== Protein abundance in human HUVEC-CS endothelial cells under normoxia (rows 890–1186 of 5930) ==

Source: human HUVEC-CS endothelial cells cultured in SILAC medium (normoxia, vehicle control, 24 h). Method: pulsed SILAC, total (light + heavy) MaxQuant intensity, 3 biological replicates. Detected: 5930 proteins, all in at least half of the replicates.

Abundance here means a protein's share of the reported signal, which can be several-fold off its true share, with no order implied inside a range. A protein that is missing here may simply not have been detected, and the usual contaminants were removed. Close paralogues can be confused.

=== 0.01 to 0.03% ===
Gene,Accession,Description
ABHD14B,Q96IU4,Putative protein-lysine deacylase ABHD14B
ACSL4,O60488,Long-chain-fatty-acid--CoA ligase 4
ACTL6A,O96019,Actin-like protein 6A
ACTR1A,P61163,Alpha-centractin
ADH5,P11766,Alcohol dehydrogenase class-3
ADSL,P30566,Adenylosuccinate lyase
AGPS,O00116,"Alkyldihydroxyacetonephosphate synthase, peroxisomal"
AIMP2,Q13155,Aminoacyl tRNA synthase complex-interacting multifunctional protein 2
AIP,O00170,AH receptor-interacting protein
AKR7A2,O43488,Aflatoxin B1 aldehyde reductase member 2
ALDH3A2,P51648,Aldehyde dehydrogenase family 3 member A2
ALDH7A1,P49419,Alpha-aminoadipic semialdehyde dehydrogenase
ANXA11,P50995,Annexin A11
AP1M1,Q9BXS5,AP-1 complex subunit mu-1
AP3D1,O14617,AP-3 complex subunit delta-1
ARFGAP1,Q8N6T3,ADP-ribosylation factor GTPase-activating protein 1
ARHGAP29,Q52LW3,Rho GTPase-activating protein 29
ARHGEF1,Q92888,Rho guanine nucleotide exchange factor 1
ARPC5,O15511,Actin-related protein 2/3 complex subunit 5
ATOX1,O00244,Copper transport protein ATOX1
ATP5F1C,P36542,"ATP synthase F(1) complex subunit gamma, mitochondrial"
ATP5PF,P18859,"ATP synthase peripheral stalk subunit F6, mitochondrial"
ATXN10,Q9UBB4,Ataxin-10
B2M,P61769,Beta-2-microglobulin
BCAP31,P51572,B-cell receptor-associated protein 31
BCAS2,O75934,Pre-mRNA-splicing factor SPF27
BOLA2,Q9H3K6,BolA-like protein 2
BOP1,Q14137,Ribosome biogenesis protein BOP1
CBFB,Q13951,Core-binding factor subunit beta
CCDC124,Q96CT7,Coiled-coil domain-containing protein 124
CD2AP,Q9Y5K6,CD2-associated protein
CD40,P25942,Tumor necrosis factor receptor superfamily member 5
CHCHD2/CHCHD2P9,Q9Y6H1,Coiled-coil-helix-coiled-coil-helix domain-containing protein 2
CNOT1,A5YKK6,CCR4-NOT transcription complex subunit 1
COLGALT1,Q8NBJ5,Procollagen galactosyltransferase 1
CORO1B,Q9BR76,Coronin-1B
CSNK2A2,P19784,Casein kinase II subunit alpha'
CSTF2,P33240,Cleavage stimulation factor subunit 2
CTNNB1,P35222,Catenin beta-1
CTSD,P07339,Cathepsin D
CYFIP1,Q7L576,Cytoplasmic FMR1-interacting protein 1
DBN1,Q16643,Drebrin
DCTPP1,Q9H773,dCTP pyrophosphatase 1
DDX23,Q9BUQ8,Probable ATP-dependent RNA helicase DDX23
DDX42,Q86XP3,ATP-dependent RNA helicase DDX42
DDX46,A0A0C4DG89,Probable ATP-dependent RNA helicase DDX46
DHX30,Q7L2E3,ATP-dependent RNA helicase DHX30
DKC1,O60832,H/ACA ribonucleoprotein complex subunit DKC1
DLAT,P10515,"Dihydrolipoyllysine-residue acetyltransferase component of pyruvate dehydrogenase complex, mitochondrial"
DLST,P36957,"Dihydrolipoyllysine-residue succinyltransferase component of 2-oxoglutarate dehydrogenase complex, mitochondrial"
DNAJB11,Q9UBS4,DnaJ homolog subfamily B member 11
DNAJC7,Q99615,DnaJ homolog subfamily C member 7
DRG1,Q9Y295,Developmentally-regulated GTP-binding protein 1
DTYMK,P23919,Thymidylate kinase
DYNC1I2,Q13409,Cytoplasmic dynein 1 intermediate chain 2
DYNC1LI1,Q9Y6G9,Cytoplasmic dynein 1 light intermediate chain 1
DYNLL1,P63167,"Dynein light chain 1, cytoplasmic"
DYNLRB1,Q9NP97,Dynein light chain roadblock-type 1
EBNA1BP2,Q99848,Probable rRNA-processing protein EBP2
EDC4,Q6P2E9,Enhancer of mRNA-decapping protein 4
EHD2,Q9NZN4,EH domain-containing protein 2
EIF3J,O75822,Eukaryotic translation initiation factor 3 subunit J
EIF3K,Q9UBQ5,Eukaryotic translation initiation factor 3 subunit K
EIF3M,Q7L2H7,Eukaryotic translation initiation factor 3 subunit M
ELOC,Q15369,Elongin-C
EMC1,Q8N766,ER membrane protein complex subunit 1
EMD,P50402,Emerin
EML4,Q9HC35,Echinoderm microtubule-associated protein-like 4
ENSA,O43768,Alpha-endosulfine
ERAP1,Q9NZ08,Endoplasmic reticulum aminopeptidase 1
FAF2,Q96CS3,FAS-associated factor 2
FAM120A,Q9NZB2,Constitutive coactivator of PPAR-gamma-like protein 1
FARSB,Q9NSD9,Phenylalanine--tRNA ligase beta subunit
GNAI3,P08754,Guanine nucleotide-binding protein G(i) subunit alpha-3
GNG12,Q9UBI6,Guanine nucleotide-binding protein G(I)/G(S)/G(O) subunit gamma-12
GNL3,Q9BVP2,Guanine nucleotide-binding protein-like 3
GOLPH3,Q9H4A6,Golgi phosphoprotein 3
GPKOW,Q92917,G-patch domain and KOW motifs-containing protein
GRB2,P62993,Growth factor receptor-bound protein 2
GRWD1,Q9BQ67,Glutamate-rich WD repeat-containing protein 1
GSN,P06396,Gelsolin
HADHB,P55084,"Trifunctional enzyme subunit beta, mitochondrial"
HAT1,O14929,Histone acetyltransferase type B catalytic subunit
HK1,P19367,Hexokinase-1
HMGN2,P05204,Non-histone chromosomal protein HMG-17
HMOX2,P30519,Heme oxygenase 2
HSPB1,P04792,Heat shock protein beta-1
IDH1,O75874,Isocitrate dehydrogenase [NADP] cytoplasmic
IGF2BP2,Q9Y6M1,Insulin-like growth factor 2 mRNA-binding protein 2
IMPA1,P29218,Inositol monophosphatase 1
IPO4,Q8TEX9,Importin-4
IPO9,Q96P70,Importin-9
ITGAV,P06756,Integrin alpha-V
JUP,P14923,Junction plakoglobin
KIF4A,O95239,Chromosome-associated kinesin KIF4A
KPNA4,O00629,Importin subunit alpha-3
LARP1,Q6PKG0,La-related protein 1
LETM1,O95202,Mitochondrial proton/calcium exchanger protein
LPCAT1,Q8NF37,Lysophosphatidylcholine acyltransferase 1
MAT2B,Q9NZL9,Methionine adenosyltransferase 2 subunit beta
METAP1,P53582,Methionine aminopeptidase 1
MRE11,P49959,Double-strand break repair protein MRE11
MSH6,P52701,DNA mismatch repair protein Msh6
MT-CO2,P00403,Cytochrome c oxidase subunit 2
MTAP,Q13126,S-methyl-5'-thioadenosine phosphorylase
MTHFD2,P13995,"Bifunctional methylenetetrahydrofolate dehydrogenase/cyclohydrolase, mitochondrial"
MVD,P53602,Diphosphomevalonate decarboxylase
MYCBP,Q99417,c-Myc-binding protein
MYG1,Q9HB07,MYG1 exonuclease
NAP1L4,Q99733,Nucleosome assembly protein 1-like 4
NAPA,P54920,Alpha-soluble NSF attachment protein
NCAPG,Q9BPX3,Condensin complex subunit 3
NCAPH,Q15003,Condensin complex subunit 2
NDUFA5,Q16718,NADH dehydrogenase [ubiquinone] 1 alpha subcomplex subunit 5
NIT2,Q9NQR4,Omega-amidase NIT2
NLN,Q9BYT8,"Neurolysin, mitochondrial"
NOSIP,Q9Y314,Nitric oxide synthase-interacting protein
NT5DC1,Q5TFE4,5'-nucleotidase domain-containing protein 1
NUP153,P49790,Nuclear pore complex protein Nup153
NXN,Q6DKJ4,Nucleoredoxin
PABPN1,Q86U42,Polyadenylate-binding protein 2
PAFAH1B3,Q15102,Platelet-activating factor acetylhydrolase IB subunit alpha1
PAPSS1,O43252,Bifunctional 3'-phosphoadenosine 5'-phosphosulfate synthase 1
PDAP1,Q13442,28 kDa heat- and acid-stable phosphoprotein
PDHA1,P08559,"Pyruvate dehydrogenase E1 component subunit alpha, somatic form, mitochondrial"
PDLIM2,Q96JY6,PDZ and LIM domain protein 2
PDXK,O00764,Pyridoxal kinase
PEA15,Q15121,Astrocytic phosphoprotein PEA-15
PES1,O00541,Pescadillo homolog
PFDN1,O60925,Prefoldin subunit 1
PGLS,O95336,6-phosphogluconolactonase
PGRMC1,O00264,Membrane-associated progesterone receptor component 1
PHPT1,Q9NRX4,14 kDa phosphohistidine phosphatase
PLOD1,Q02809,"Procollagen-lysine,2-oxoglutarate 5-dioxygenase 1"
PLOD3,O60568,Multifunctional procollagen lysine hydroxylase and glycosyltransferase LH3
PMPCB,O75439,Mitochondrial-processing peptidase subunit beta
PNPT1,Q8TCS8,"Polyribonucleotide nucleotidyltransferase 1, mitochondrial"
POFUT1,Q9H488,GDP-fucose protein O-fucosyltransferase 1
POLD1,P28340,DNA polymerase delta catalytic subunit
PPM1G,O15355,Protein phosphatase 1G
PPP1CC,P36873,Serine/threonine-protein phosphatase PP1-gamma catalytic subunit
PPP1R12A,O14974,Protein phosphatase 1 regulatory subunit 12A
PPP1R13L,Q8WUF5,RelA-associated inhibitor
PPP1R14B,Q96C90,Protein phosphatase 1 regulatory subunit 14B
PRDX4,Q13162,Peroxiredoxin-4
PREP,P48147,Prolyl endopeptidase
PRKAA1,Q13131,5'-AMP-activated protein kinase catalytic subunit alpha-1
PRKAR2A,P13861,cAMP-dependent protein kinase type II-alpha regulatory subunit
PRPF40A,O75400,Pre-mRNA-processing factor 40 homolog A
PSIP1,O75475,PC4 and SFRS1-interacting protein
PSMB5,P28074,Proteasome subunit beta type-5
PSMB6,P28072,Proteasome subunit beta type-6
PSMD14,O00487,26S proteasome non-ATPase regulatory subunit 14
PSPC1,Q8WXF1,Paraspeckle component 1
PTPN11,Q06124,Tyrosine-protein phosphatase non-receptor type 11
RAB2A,P61019,Ras-related protein Rab-2A
RBM8A,Q9Y5S9,RNA-binding protein 8A
RHOA,P61586,Transforming protein RhoA
RO60,P10155,RNA-binding protein RO60
RPA2,P15927,Replication protein A 32 kDa subunit
RPRD1B,Q9NQG5,Regulation of nuclear pre-mRNA domain-containing protein 1B
RPS23,P62266,Small ribosomal subunit protein uS12
RPS26/RPS26P11,P62854,Small ribosomal subunit protein eS26
RPS29,P62273,Small ribosomal subunit protein uS14
RPS6KA1,Q15418,Ribosomal protein S6 kinase alpha-1
RRM2,P31350,Ribonucleoside-diphosphate reductase subunit M2
RRP9,O43818,U3 small nucleolar RNA-interacting protein 2
RSU1,Q15404,Ras suppressor protein 1
SAFB2,Q14151,Scaffold attachment factor B2
SART3,Q15020,"Spliceosome associated factor 3, U4/U6 recycling protein"
SBDS,Q9Y3A5,Ribosome maturation protein SBDS
SCRIB,Q14160,Protein scribble homolog
SCRN1,Q12765,Secernin-1
SDHB,P21912,"Succinate dehydrogenase [ubiquinone] iron-sulfur subunit, mitochondrial"
SEC16A,O15027,Protein transport protein Sec16A
SEC23B,Q15437,Protein transport protein Sec23B
SEC31A,O94979,Protein transport protein Sec31A
SF3B5,Q9BWJ5,Splicing factor 3B subunit 5
SH3GLB1,Q9Y371,Endophilin-B1
SLC25A13,Q9UJS0,"Electrogenic aspartate/glutamate antiporter SLC25A13, mitochondrial"
SLC25A6,P12236,ADP/ATP translocase 3
SLC7A5,Q01650,Large neutral amino acids transporter small subunit 1
SMARCA5,O60264,SWI/SNF-related matrix-associated actin-dependent regulator of chromatin subfamily A member 5
SMARCC1,Q92922,SWI/SNF complex subunit SMARCC1
SMC1A,Q14683,Structural maintenance of chromosomes protein 1A
SMCHD1,A6NHR9,Structural maintenance of chromosomes flexible hinge domain-containing protein 1
SMTN,P53814,Smoothelin
SNRNP40,Q96DI7,U5 small nuclear ribonucleoprotein 40 kDa protein
SNRPD2,P62316,Small nuclear ribonucleoprotein Sm D2
SNRPF,P62306,Small nuclear ribonucleoprotein F
SNW1,Q13573,SNW domain-containing protein 1
SNX3,O60493,Sorting nexin-3
SNX6,Q9UNH7,Sorting nexin-6
SPAG9,A0A087X2D8,C-Jun-amino-terminal kinase-interacting protein 4
SPR,P35270,Sepiapterin reductase
SQSTM1,Q13501,Sequestosome-1
SRI,P30626,Sorcin
SRP72,O76094,Signal recognition particle subunit SRP72
SRPRA,P08240,Signal recognition particle receptor subunit alpha
SRPRB,Q9Y5M8,Signal recognition particle receptor subunit beta
SRRT,Q9BXP5,Serrate RNA effector molecule homolog
STK24,Q9Y6E0,Serine/threonine-protein kinase 24
SUCLG1,P53597,"Succinate--CoA ligase [ADP/GDP-forming] subunit alpha, mitochondrial"
SUGT1,Q9Y2Z0,Protein SGT1 homolog
TCERG1,O14776,Transcription elongation regulator 1
TES,Q9UGI8,Testin
TK1,P04183,"Thymidine kinase, cytosolic"
TMED9,Q9BVK6,Transmembrane emp24 domain-containing protein 9
TMEM109,Q9BVC6,Voltage-gated monoatomic cation channel TMEM109
TMX1,Q9H3N1,Thioredoxin-related transmembrane protein 1
TOR1AIP1,Q5JTV8,Torsin-1A-interacting protein 1
TRMT112,Q9UI30,Multifunctional methyltransferase subunit TRM112-like protein
TSR1,Q2NL82,Pre-rRNA-processing protein TSR1 homolog
TTLL12,Q14166,Tubulin--tyrosine ligase-like protein 12
U2SURP,O15042,U2 snRNP-associated SURP motif-containing protein
UBE2C,O00762,Ubiquitin-conjugating enzyme E2 C
UBE2I,P63279,SUMO-conjugating enzyme UBC9
UBE2M,P61081,NEDD8-conjugating enzyme Ubc12
UBE2S,Q16763,Ubiquitin-conjugating enzyme E2 S
UBTF,P17480,Nucleolar transcription factor 1
UBXN1,Q04323,UBX domain-containing protein 1
UFM1,P61960,Ubiquitin-fold modifier 1
UGDH,O60701,UDP-glucose 6-dehydrogenase
UGGT1,Q9NYU2,UDP-glucose:glycoprotein glucosyltransferase 1
UGP2,Q16851,UTP--glucose-1-phosphate uridylyltransferase
UQCRB,P14927,Cytochrome b-c1 complex subunit 7
UROD,P06132,Uroporphyrinogen decarboxylase
USP14,P54578,Ubiquitin carboxyl-terminal hydrolase 14
VAMP3,Q15836,Vesicle-associated membrane protein 3
VAPA,Q9P0L0,Vesicle-associated membrane protein-associated protein A
VBP1,P61758,Prefoldin subunit 3
WDHD1,O75717,WD repeat and HMG-box DNA-binding protein 1
YBX3,P16989,Y-box-binding protein 3
ZC3HAV1,Q7Z2W4,Zinc finger CCCH-type antiviral protein 1

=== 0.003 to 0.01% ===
Gene name,Accession,Description
ALDH1B1,P30837,"Aldehyde dehydrogenase X, mitochondrial"
ARF5,P84085,ADP-ribosylation factor 5
ATP1B1,P05026,Sodium/potassium-transporting ATPase subunit beta-1
CHMP4B,Q9H444,Charged multivesicular body protein 4b
CLINT1,Q14677,Clathrin interactor 1
CLTA,P09496,Clathrin light chain A
COPS4,Q9BT78,COP9 signalosome complex subunit 4
CPSF7,Q8N684,Cleavage and polyadenylation specificity factor subunit 7
DDAH1,O94760,"N(G),N(G)-dimethylarginine dimethylaminohydrolase 1"
DDX27,Q96GQ7,Probable ATP-dependent RNA helicase DDX27
ENAH,Q8N8S7,Protein enabled homolog
FARSA,Q9Y285,Phenylalanine--tRNA ligase alpha subunit
FTSJ3,Q8IY81,pre-rRNA 2'-O-ribose RNA methyltransferase FTSJ3
G3BP2,Q9UN86,Ras GTPase-activating protein-binding protein 2
GALNT2,Q10471,Polypeptide N-acetylgalactosaminyltransferase 2
GBE1,Q04446,"1,4-alpha-glucan-branching enzyme"
GEMIN5,Q8TEQ6,Gem-associated protein 5
GLG1,Q92896,Golgi apparatus protein 1
GMFB,P60983,Glia maturation factor beta
GSR,P00390,"Glutathione reductase, mitochondrial"
GTPBP4,Q9BZE4,GTP-binding protein 4
H1-3,P16402,Histone H1.3
IARS2,Q9NSE4,"Isoleucine--tRNA ligase, mitochondrial"
LAMC1,P11047,Laminin subunit gamma-1
MCTS1,Q9ULC4,Malignant T-cell-amplified sequence 1
MTMR10,Q9NXD2,Myotubularin-related protein 10
MYL9,P24844,Myosin regulatory light polypeptide 9
NAE1,Q13564,NEDD8-activating enzyme E1 regulatory subunit
NDUFA8,P51970,NADH dehydrogenase [ubiquinone] 1 alpha subcomplex subunit 8
NDUFS3,O75489,"NADH dehydrogenase [ubiquinone] iron-sulfur protein 3, mitochondrial"
NUDT5,Q9UKK9,ADP-sugar pyrophosphatase
NUP50,Q9UKX7,Nuclear pore complex protein Nup50
OGFR,Q9NZT2,Opioid growth factor receptor
PBDC1,Q9BVG4,Protein PBDC1
PEDS1-UBE2V1,I3L0A0,HCG2044781
PFN2,G5E9Q6,Profilin
PGAM5,Q96HS1,"Serine/threonine-protein phosphatase PGAM5, mitochondrial"
PKN2,Q16513,Serine/threonine-protein kinase N2
PLAA,Q9Y263,Phospholipase A-2-activating protein
PLS1,Q14651,Plastin-1
POLR2B,P30876,DNA-directed RNA polymerase II subunit RPB2
PPP1CB,P62140,Serine/threonine-protein phosphatase PP1-beta catalytic subunit
PPP5C,P53041,Serine/threonine-protein phosphatase 5
PRPS1,P60891,Ribose-phosphate pyrophosphokinase 1
PSMF1,Q92530,Proteasome inhibitor PI31 subunit
Q6ZTK2,Q6ZTK2,Putative uncharacterized protein LOC400499
SAFB,Q15424,Scaffold attachment factor B1
SERPINB6,P35237,Serpin B6
SFXN1,Q9H9B4,Sideroflexin-1
SMC3,Q9UQE7,Structural maintenance of chromosomes protein 3
SRSF10,O75494,Serine/arginine-rich splicing factor 10
STT3A,P46977,Dolichyl-diphosphooligosaccharide--protein glycosyltransferase subunit STT3A
SUPT5H,O00267,Transcription elongation factor SPT5
TBCB,Q99426,Tubulin-folding cofactor B
UCHL5,Q9Y5K5,Ubiquitin carboxyl-terminal hydrolase isozyme L5
UNC45A,Q9H3U1,Protein unc-45 homolog A
USO1,O60763,General vesicular transport factor p115
USP7,Q93009,Ubiquitin carboxyl-terminal hydrolase 7
VAPB,O95292,Vesicle-associated membrane protein-associated protein B/C
VDAC3,Q9Y277,Non-selective voltage-gated ion channel VDAC3
VPS4B,O75351,Vacuolar protein sorting-associated protein 4B
XPNPEP1,Q9NQW7,Xaa-Pro aminopeptidase 1
ZNF207,O43670,BUB3-interacting and GLEBS motif-containing protein ZNF207